Homo sapiens UXS1 (UDP-glucuronic acid decarboxylase 1) (entries 1 to 157 of 315)

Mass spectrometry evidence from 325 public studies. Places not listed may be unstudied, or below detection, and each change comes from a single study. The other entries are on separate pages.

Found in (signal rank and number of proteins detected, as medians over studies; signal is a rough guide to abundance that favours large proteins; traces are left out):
CD4+ CAR-T cells | rank 480 of 5100 (1 study)
RMG-1 cells | rank 580 of 2500 (1 study)
JHOC-5 cells | rank 1300 of 6900 (2 studies, 1100 to 1500)
SW1463 cells | rank 1700 of 8600 (1 study)
blood serum | rank 700 of 1300 (1 study)
THP-1 macrophages (Homo sapiens with Vaccinia virus) | rank 1800 of 7200 (1 study)
SU.86.86 cells | rank 1900 of 7900 (1 study)
tear fluid | rank 1000 of 2400 (2 studies, 870 to 1200)
pancreas | rank 1700 of 5500 (2 studies, 1500 to 1800)
valve interstitial cells | rank 2000 of 7600 (1 study)
Caki-2 cells | rank 1300 of 3300 (1 study)
SK-MEL-28 cells | rank 2000 of 7000 (2 studies, 1700 to 2200)
ACHN cells | rank 1400 of 3400 (1 study)
H4 cells | rank 1800 of 5100 (1 study)
iPSC-derived endothelial cells | rank 2100 of 6700 (1 study)
renal proximal tubular epithelial cells | rank 2200 of 7500 (1 study)
THP-1 macrophages | rank 1900 of 5500 (4 studies, 1600 to 2700)
semen | rank 1100 of 1800 (1 study)
LM3 cells | rank 1900 of 5300 (1 study)
articular chondrocytes | rank 2200 of 7200 (1 study)
germinal vesicle oocytes | rank 2000 of 6000 (1 study)
renal proximal tubular epithelial cells (Homo sapiens with BK polyomavirus) | rank 2300 of 7500 (1 study)
mesenchymal stem cells | rank 2300 of 6800 (1 study)
2-cell embryo | rank 2200 of 6100 (1 study)
VL-17A cells | rank 2300 of 6100 (1 study)
Caki-1 cells | rank 1700 of 3400 (1 study)
MKN45 cells | rank 1500 of 2400 (1 study)
RCC4 cells | rank 2400 of 6300 (1 study)
iPSC-derived macrophages | rank 3000 of 9100 (1 study)
HCCLM3 cells | rank 2400 of 5800 (1 study)
OE33 cells | rank 2100 of 4600 (2 studies, 1400 to 2900)
OV231 cells | rank 2700 of 7200 (1 study)
astrocytes (Homo sapiens with Human immunodeficiency virus 1 with Severe acute respiratory syndrome coronavirus 2) | rank 2400 of 5600 (1 study)
astrocytes (Homo sapiens with Severe acute respiratory syndrome coronavirus 2) | rank 2400 of 5600 (1 study)
iPSC-derived astrocytes | rank 2700 of 6900 (2 studies, 1100 to 4400)
bile duct | rank 2200 of 4600 (1 study)
A549-ACE2 cells (Homo sapiens with Severe acute respiratory syndrome-related coronavirus) | rank 2500 of 5700 (1 study)
vertebra bone marrow | rank 2500 of 5400 (1 study)
451Lu cells | rank 2100 of 4000 (1 study)
LS1034 cells | rank 3100 of 7900 (1 study)
CHLA-266 cells | rank 1800 of 2700 (1 study)
SCaBER cells | rank 2600 of 5400 (1 study)
NCI-H929 cells | rank 3200 of 8500 (1 study)
amniotic fluid cells | rank 1800 of 2700 (1 study)
Huh7 cells | rank 3000 of 7400 (9 studies, middle half 2500 to 3800)
C3A cells | rank 2100 of 3400 (1 study)
A-498 cells | rank 2600 of 5300 (2 studies, 1400 to 3800)
HepG2 cells | rank 3000 of 7000 (16 studies, middle half 2800 to 3800)
Ewing sarcoma cells | rank 3100 of 7300 (1 study)
CD4+ T cells | rank 3300 of 7700 (1 study)
monocyte-derived macrophages | rank 2900 of 5800 (4 studies, 1800 to 4000)
platelets | rank 2100 of 3100 (1 study)
Calu-3 cells | rank 3300 of 7400 (2 studies, 3000 to 3600)
QH cells | rank 2300 of 3500 (1 study)
induced pluripotent stem cells | rank 3400 of 7700 (11 studies, middle half 2700 to 5000)
Hep3B2.1-7 cells | rank 3100 of 6600 (1 study)
OVCAR-8 cells | rank 3100 of 6300 (2 studies, 2100 to 4000)
bladder cancer cell lines | rank 2700 of 4900 (1 study)
patient-derived tumoroids | rank 3200 of 6600 (1 study)
1321N1 cells | rank 4100 of 11000 (1 study)
PEO1 cells | rank 3100 of 6300 (1 study)
astrocytes | rank 3000 of 5600 (1 study)
kidney tubular epithelial cells | rank 3800 of 9200 (1 study)
limbal epithelial stem cells | rank 2600 of 4100 (1 study)
COR-L24 cells | rank 3700 of 8500 (1 study)
HEK293T cells (Homo sapiens with Severe acute respiratory syndrome coronavirus 2) | rank 3000 of 5200 (1 study)
proximal tubular epithelial cells | rank 3300 of 6400 (1 study)
Caco-2 cells (Homo sapiens with Severe acute respiratory syndrome coronavirus 2) | rank 3200 of 5900 (2 studies, 2800 to 3500)
SK-MEL-2 cells | rank 3700 of 8000 (1 study)
A1847 cells | rank 2700 of 4400 (1 study)
sperm | rank 3400 of 6800 (2 studies, 1800 to 5100)
PC-3 cells | rank 3500 of 6900 (7 studies, 2300 to 5100)
MV4-11 cells | rank 3600 of 7400 (3 studies, 2400 to 5300)
A549-ACE2 cells | rank 3300 of 6000 (2 studies, 2700 to 3900)
THP-1 cells | rank 3000 of 5200 (4 studies, 2500 to 3800)
induced hepatocytes | rank 3200 of 5900 (1 study)
coronary artery endothelial cells | rank 2900 of 4800 (1 study)
N/TERT-1 keratinocytes | rank 3500 of 6900 (1 study)
Panc-1 cells | rank 3500 of 6600 (5 studies, 2600 to 4100)
prostate cancer organoids | rank 3600 of 7100 (1 study)
AML cells | rank 3300 of 6000 (1 study)
Calu-3 cells (Homo sapiens with Severe acute respiratory syndrome coronavirus 2) | rank 3700 of 7400 (3 studies, 3500 to 4900)
dentate gyrus | rank 3000 of 4900 (1 study)
telencephalic organoids | rank 3300 of 5900 (1 study)
HMC3 cells | rank 3900 of 8100 (2 studies, 3400 to 4400)
GP2d cells | rank 3400 of 6200 (1 study)
CaOV3 cells | rank 3100 of 5000 (1 study)
bronchial epithelial cells (Homo sapiens with Severe acute respiratory syndrome coronavirus 2) | rank 3200 of 5400 (1 study)
A549-ACE2 cells (Homo sapiens with Severe acute respiratory syndrome coronavirus 2) | rank 3400 of 6000 (2 studies, 2900 to 3900)
Hs 578T cells | rank 3200 of 5500 (1 study)
iPSC-derived cardiomyocytes | rank 4100 of 8600 (2 studies, 2500 to 5700)
bronchial epithelial cells | rank 3300 of 5500 (1 study)
urothelial cells | rank 3800 of 7500 (1 study)
cortical organoids | rank 3400 of 6100 (1 study)
MDA-MB-231 cells | rank 3600 of 6500 (10 studies, middle half 2700 to 3900)
HUVEC | rank 3900 of 7700 (2 studies, 2900 to 4900)
peripheral blood mononuclear cells | rank 3600 of 6500 (2 studies, 3400 to 3700)
peripheral blood leukemia cells | rank 3300 of 5600 (2 studies, 3000 to 3600)
HepAD38 cells | rank 2900 of 4400 (1 study)
D283 Med cells | rank 4300 of 9600 (1 study)
peripheral blood AML blasts | rank 3300 of 5500 (1 study)
SNU-423 cells | rank 3600 of 6600 (1 study)
midbrain organoids | rank 3600 of 6300 (1 study)
OECM-1 cells | rank 3700 of 6700 (1 study)
KYSE-270 cells | rank 4100 of 8300 (1 study)
A549 cells (Homo sapiens with Influenza A virus) | rank 4200 of 8800 (2 studies, 4200 to 4300)
urothelial cells (Homo sapiens with BK polyomavirus) | rank 4000 of 7500 (1 study)
HLE-B3 cells | rank 3100 of 4600 (1 study)
DLD-1 cells | rank 4300 of 8900 (3 studies, 4300 to 5700)
bronchial epithelial cells (Homo sapiens with Severe acute respiratory syndrome-related coronavirus) | rank 3400 of 5400 (1 study)
microglia | rank 3900 of 7200 (1 study)
MD55A3 cells | rank 4000 of 7700 (1 study)
liver spheroids | rank 3500 of 5900 (1 study)
MCF10A cells | rank 3900 of 7300 (2 studies)
HFFF-TERT fibroblasts (Homo sapiens with human cytomegalovirus) | rank 4000 of 7300 (1 study)
hESC-derived organoids | rank 3900 of 7200 (1 study)
cultured cancer cells | rank 4300 of 8300 (1 study)
Caco-2 cells | rank 3300 of 4900 (4 studies, 1500 to 3600)
NALM-6 cells | rank 4200 of 8100 (1 study)
U2OS cells | rank 4000 of 7300 (6 studies, 2700 to 5300)
DKFZ-BT66 cells | rank 3600 of 5700 (1 study)
ARPE-19 cells | rank 4300 of 8300 (1 study)
hepatic stellate cells | rank 3800 of 6400 (1 study)
keratinocytes | rank 3300 of 4900 (1 study)
KMS-34 cells | rank 3300 of 4700 (1 study)
LM2 cells | rank 4100 of 7400 (1 study)
AsPC-1 cells | rank 3900 of 6700 (1 study)
embryonic stem cells | rank 4300 of 8100 (4 studies, 3600 to 4800)
SK-OV-3 cells | rank 3400 of 4900 (1 study)
BT-20 cells | rank 4400 of 8100 (1 study)
OVCAR-3 cells | rank 4500 of 8700 (2 studies, 3500 to 5500)
SKOV3-IP1 cells | rank 3900 of 6300 (1 study)
pelvis bone marrow | rank 3600 of 5500 (1 study)
soleus muscle | rank 3700 of 5800 (1 study)
fibroblasts (Homo sapiens with human cytomegalovirus) | rank 4000 of 6600 (1 study)
retinal pigment epithelium | rank 4200 of 7100 (1 study)
dermal fibroblasts | rank 3900 of 6200 (2 studies, 3300 to 4500)
NCI-H292 cells | rank 3800 of 6000 (1 study)
SW480 cells | rank 4400 of 7900 (5 studies, 3600 to 5400)
embryoid bodies | rank 4900 of 9500 (1 study)
MCF7 cells | rank 4400 of 7600 (11 studies, middle half 3300 to 4700)
NCI-H1975 cells | rank 4500 of 7900 (1 study)
A375 cells | rank 4600 of 8500 (2 studies, 4500 to 4700)
TT cells | rank 4500 of 8100 (1 study)
GAMG cells | rank 4300 of 7400 (1 study)
liver | rank 4000 of 6300 (2 studies, 2700 to 5400)
LS174T cells | rank 3900 of 6000 (1 study)
TEX cells | rank 4200 of 6800 (1 study)
IMR-90 cells | rank 4400 of 7500 (1 study)
NCI-H660 cells | rank 5000 of 9500 (1 study)
LPS141 cells | rank 4700 of 8200 (1 study)
HT-1080 cells | rank 4800 of 8500 (2 studies, 4600 to 4900)
Huh7 cells (Homo sapiens with Severe acute respiratory syndrome coronavirus 2) | rank 4500 of 7600 (1 study)
NCI-H2030 cells | rank 4200 of 6500 (2 studies, 3300 to 5000)
gastric cancer cell lines | rank 4500 of 7500 (1 study)
neural stem cells | rank 4800 of 8400 (2 studies, 4300 to 5200)
cancer cell lines | rank 4200 of 6600 (1 study)